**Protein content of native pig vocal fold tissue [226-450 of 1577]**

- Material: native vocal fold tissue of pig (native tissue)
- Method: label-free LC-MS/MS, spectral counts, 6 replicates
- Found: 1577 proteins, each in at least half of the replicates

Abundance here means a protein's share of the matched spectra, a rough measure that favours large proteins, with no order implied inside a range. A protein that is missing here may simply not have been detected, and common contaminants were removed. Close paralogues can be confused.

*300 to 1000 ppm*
- A0A0E3M2Q4 – Polymeric immunoglobulin receptor
- A0A480F0U2 – RNA helicase
- A0A480IFL7 – Keratin, type I cytoskeletal 19
- A0A480M8Z4 – Glutathione S-transferase
- A0A480MI09 – Fibromodulin
- A0A480MR98 – Periostin
- A0A480MW24 – Collagen alpha-3(VI) chain isoform 4
- A0A480N6A0 – Large ribosomal subunit protein P2
- A0A480P2S5 – Antithrombin-III
- A0A480TWI0 – Small ribosomal subunit protein uS7
- A0A480UE90 – Myc box-dependent-interacting protein 1 isoform 6
- A0A480UGN8 – Cytoskeleton-associated protein 4
- A0A480VVV0 – Complement C4-A isoform 1 preproprotein
- A0A480YNR0 – Ornithine aminotransferase
- A0A481ARR7 – Alpha-aminoadipic semialdehyde dehydrogenase
- A0A481D9V4 – Superoxide dismutase
- A0A4X1SF95 – Alpha-1,4 glucan phosphorylase
- A0A4X1UKQ2 – IF rod domain-containing protein
- A0A5G2QM05 – Ig-like domain-containing protein
- A0A8D0HX53 – Small ribosomal subunit protein uS15
- A0A8D0K5U4 – Electron transfer flavoprotein subunit alpha
- A0A8D0P1X1 – Titin
- A0A8D0QWU3 – NADH dehydrogenase [ubiquinone] 1 alpha subcomplex subunit 10, mitochondrial
- A0A8D0TDA2 – Catechol O-methyltransferase
- A0A8D0UE57 – Electron transfer flavoprotein-ubiquinone oxidoreductase
- A0A8D0V9X6 – Macro domain-containing protein
- A0A8D0Z3A5 – Carbonyl reductase (NADPH)
- A0A8D0ZEE2 – Solute carrier family 25 member 11
- A0A8D1ATP2 – Plasminogen
- A0A8D1B0Z8 – Complement factor B
- A0A8D1BL87 – Actin related protein 3
- A0A8D1FB89 – Reticulon
- A0A8D1G670 – Ig-like domain-containing protein
- A0A8D1H7F2 – Catalase
- A0A8D1J5Z9 – Extended synaptotagmin-1
- A0A8D1KM43 – small monomeric GTPase
- A0A8D1LCC4 – Cullin-associated NEDD8-dissociated protein 2 isoform 1
- A0A8D1LYI4 – Carnitine O-acetyltransferase
- A0A8D1NFF7 – non-specific serine/threonine protein kinase
- A0A8D1WJW4 – Large ribosomal subunit protein uL4
- A0A8D1XEM5 – Olfactomedin 4
- A0A8D1XGK8 – RNA helicase
- A0A8D1XVV4 – CLIC N-terminal domain-containing protein
- A0A8D1Y6W5 – Dolichyl-diphosphooligosaccharide--protein glycosyltransferase 48 kDa subunit
- A0A8D2C9W7 – Multifunctional fusion protein
- A0A8W4FMG3 – Ig-like domain-containing protein
- ACADL – Long-chain specific acyl-CoA dehydrogenase, mitochondrial
- ACADM – Medium-chain specific acyl-CoA dehydrogenase, mitochondrial
- ACADSB – Short/branched chain specific acyl-CoA dehydrogenase, mitochondrial
- ACAT1 – Acetyl-CoA acetyltransferase, mitochondrial
- ACSL1 – Long-chain-fatty-acid--CoA ligase
- ACTC1 – Actin alpha cardiac muscle 1
- ACY1 – Aminoacylase-1
- AIFM1 – Apoptosis-inducing factor 1, mitochondrial
- AKR1A1 – Aldo-keto reductase family 1 member A1
- AKR1B1 – Aldo-keto reductase family 1 member B1
- ALDH2 – Aldehyde dehydrogenase, mitochondrial
- ALDH3A2 – Aldehyde dehydrogenase family 3 member A2
- ALDH6A1 – Methylmalonate-semialdehyde/malonate-semialdehyde dehydrogenase [acylating], mitochondrial
- ANXA4 – Annexin A4
- ANXA8 – Annexin
- AP1B1 – Adaptor related protein complex 1 subunit beta 1
- AP2B1 – AP complex subunit beta
- APMAP – Adipocyte plasma membrane-associated protein
- ARF4 – ADP-ribosylation factor
- ASPN – Asporin
- ATP1A1 – Sodium/potassium-transporting ATPase subunit alpha-1
- ATP5MF – ATP synthase F(0) complex subunit f, mitochondrial
- ATP5MG – ATP synthase F(0) complex subunit g, mitochondrial
- ATP5PB – ATP synthase subunit b
- BLVRB – Flavin reductase (NADPH)
- CAND1 – Cullin associated and neddylation dissociated 1
- CANX – Calnexin
- CAPN1 – Calpain-1 catalytic subunit
- Capn2 – Calpain-2 catalytic subunit
- CAPZA2 – F-actin-capping protein subunit alpha-2
- CAVIN1 – Caveolae associated protein 1
- CBR2 – Carbonyl reductase [NADPH] 2
- CCT6A – T-complex protein 1 subunit zeta
- CCT7 – T-complex protein 1 subunit eta
- CDC42 – Cell division control protein 42 homolog
- CFL1 – Cofilin-1
- CFL2 – Cofilin-2
- CKMT1A – Creatine kinase U-type, mitochondrial
- CLEC3B – C-type lectin domain family 3 member B
- CLU – Clusterin
- CNDP2 – Cytosolic non-specific dipeptidase
- COPA – Coatomer subunit alpha
- COPG1 – Coatomer subunit gamma
- COQ8A – Atypical kinase COQ8A, mitochondrial
- COX4I1 – Cytochrome c oxidase subunit 4 isoform 1, mitochondrial
- COX5A – Cytochrome c oxidase subunit 5A, mitochondrial
- COX5B – Cytochrome c oxidase subunit 5B, mitochondrial
- COX6B – Cytochrome c oxidase subunit 6B1
- CYB5R3 – NADH-cytochrome b5 reductase 3
- CYC1 – Cytochrome c1, heme protein, mitochondrial
- DDX17 – RNA helicase
- DHX9 – ATP-dependent RNA helicase A
- DLD – Dihydrolipoyl dehydrogenase, mitochondrial
- DLST – Dihydrolipoyllysine-residue succinyltransferase component of 2-oxoglutarate dehydrogenase complex, mitochondrial
- DMD – Dystrophin
- DPYSL2 – Dihydropyrimidinase-related protein 2
- DPYSL3 – Dihydropyrimidinase like 3
- DSP – Desmoplakin
- DYNC1H1 – Cytoplasmic dynein 1 heavy chain 1
- EEF1A1 – Eukaryotic translation elongation factor 1 alpha 1
- EEF1G – Elongation factor 1-gamma
- EIF5A – Eukaryotic translation initiation factor 5A
- ELN – Elastin
- EMILIN1 – EMILIN-1
- EPHX1 – Epoxide hydrolase 1
- ETFB – Electron transfer flavoprotein subunit beta
- EZR – Ezrin
- F2 – Prothrombin
- FBLN5 – Fibulin-5
- FH – Fumarate hydratase, mitochondrial
- FLNB – Filamin B
- GANAB – Neutral alpha-glucosidase AB
- GFPT1 – Glutamine--fructose-6-phosphate aminotransferase [isomerizing] 1
- GSTP1 – Glutathione S-transferase P
- H2AC15 – Histone H2A
- H3C15 – Histone H3
- HNRNPA2B1 – Heterogeneous nuclear ribonucleoproteins A2/B1
- HNRNPF – Heteroous nuclear ribonucleoprotein F
- HNRNPR – Heteroous nuclear ribonucleoprotein R
- HSPA9 – Stress-70 protein, mitochondrial
- HSPB6 – Heat shock protein beta-6
- HYOU1_tv1 – Hypoxia up-regulated protein 1
- IDH3A – Isocitrate dehydrogenase [NAD] subunit alpha, mitochondrial
- IGHG3 – IgG heavy chian constant region
- IGHG6-2 – IgG heavy chian constant region
- ILF2 – Interleukin enhancer-binding factor 2
- IPO5 – Importin 5
- ITGB1 – Integrin beta-1
- ITIH2 – Inter-alpha-trypsin inhibitor heavy chain H2
- JCHAIN – Joining chain of multimeric IgA and IgM
- Jup – Junction plakoglobin
- KPNB1 – Importin subunit beta-1
- LAP3 – Cytosol aminopeptidase
- LCP1 – Lymphocyte cytosolic protein 1
- LGALS1 – Galectin-1
- LOC100525692 – 60S ribosomal protein L7a
- LOC110255331 – Uncharacterized protein
- LOC396685 – Serpin A3-8
- LTBP4 – Latent-transforming growth factor beta-binding protein 4
- MT-CO2 – Cytochrome c oxidase subunit 2
- MYL6 – Myosin light polypeptide 6
- MYO1C – Unconventional myosin-Ic
- NCL – Nucleolin
- NDUFB10 – NADH dehydrogenase [ubiquinone] 1 beta subcomplex subunit 10
- NDUFB4 – NADH dehydrogenase [ubiquinone] 1 beta subcomplex subunit 4
- NDUFS2 – NADH dehydrogenase [ubiquinone] iron-sulfur protein 2, mitochondrial
- NDUFS3 – NADH dehydrogenase [ubiquinone] iron-sulfur protein 3, mitochondrial
- NDUFV2 – NADH dehydrogenase [ubiquinone] flavoprotein 2, mitochondrial
- NID1 – Nidogen-1
- OLA1 – Obg-like ATPase 1
- PARK7 – Parkinson disease protein 7 homolog
- PCBP1 – Poly(rC) binding protein 1
- PDHA1 – Pyruvate dehydrogenase E1 component subunit alpha, somatic form, mitochondrial
- PDLIM3 – PDZ and LIM domain protein 3
- PDLIM5 – PDZ and LIM domain 5
- PFN1 – Profilin
- PGAM1 – Phosphoglycerate mutase
- PGM5 – Phosphoglucomutase 5
- PHB1 – Prohibitin
- PHB2 – Prohibitin
- PHGDH – D-3-phosphoglycerate dehydrogenase
- PPIB – Peptidyl-prolyl cis-trans isomerase
- PPP1CA – Serine/threonine-protein phosphatase
- PRDX1 – Peroxiredoxin-1
- PRDX2 – Peroxiredoxin-2
- PRDX3 – Thioredoxin-dependent peroxide reductase, mitochondrial
- PRDX6 – Peroxiredoxin-6
- PSMC4 – 26S proteasome regulatory subunit 6B
- PTBP1 – Polypyrimidine tract-binding protein 1
- PZP – PZP alpha-2-macroglobulin like
- RACK1 – Small ribosomal subunit protein RACK1
- RNH1 – Ribonuclease inhibitor
- RPL6 – Large ribosomal subunit protein eL6
- RPL7 – Large ribosomal subunit protein uL30
- RPLP0 – Large ribosomal subunit protein uL10
- RPS10 – Small ribosomal subunit protein eS10
- RPS16 – Small ribosomal subunit protein uS9
- RPS18 – Small ribosomal subunit protein uS13
- RPS2 – Small ribosomal subunit protein uS5
- RPS3 – Small ribosomal subunit protein uS3
- RPS3A – Small ribosomal subunit protein eS1
- RPS4X – 40S ribosomal protein S4
- RPS7 – 40S ribosomal protein S7
- RPSA – Small ribosomal subunit protein uS2
- RRBP1 – Ribosome-binding protein 1
- S100A12 – Protein S100-A12
- SDHB – Succinate dehydrogenase [ubiquinone] iron-sulfur subunit, mitochondrial
- SELENBP1 – Methanethiol oxidase
- SERPINA1 – Alpha-1-antitrypsin
- SERPINA3-2 – Alpha-1-antichymotrypsin 2
- SERPINB1 – Leukocyte elastase inhibitor
- SERPIND1 – Serpin family D member 1
- SERPINF1 – Serpin family F member 1
- SERPINH1 – Serpin H1
- SLC25A3 – Solute carrier family 25 member 3
- SOD1 – Superoxide dismutase [Cu-Zn]
- SPR – Sepiapterin reductase
- SUCLA2 – Succinate--CoA ligase [ADP-forming] subunit beta, mitochondrial
- SUCLG1 – Succinate--CoA ligase [ADP/GDP-forming] subunit alpha, mitochondrial
- SUCLG2 – Succinate--CoA ligase [GDP-forming] subunit beta, mitochondrial
- TAGLN – Transgelin
- TALDO1 – Transaldolase
- TMOD4 – Tropomodulin 4
- TNNC1 – Troponin C, slow skeletal and cardiac muscles
- TNNI1 – Troponin I, cardiac muscle
- TNNT1 – Troponin T, slow skeletal muscle
- TPM3 – Tropomyosin alpha-3 chain
- TTR – Transthyretin
- TUBA4A – Tubulin alpha 4a
- TUFM – Elongation factor Tu
- TXNDC5 – Thioredoxin domain-containing protein 5
- UGP2 – UTP--glucose-1-phosphate uridylyltransferase
- UGT1A6 – glucuronosyltransferase
- UNC119B – Short-chain specific acyl-CoA dehydrogenase, mitochondrial
- UQCRFS1 – Ubiquinol-cytochrome c reductase, Rieske iron-sulfur polypeptide 1
- VAT1 – Synaptic vesicle membrane protein VAT-1 homolog
- WDR1 – WD repeat-containing protein 1
- YWHAB – Tyrosine 3-monooxygenase/tryptophan 5-monooxygenase activation protein beta
- YWHAQ – Tyrosine 3-monooxygenase/tryptophan 5-monooxygenase activation protein theta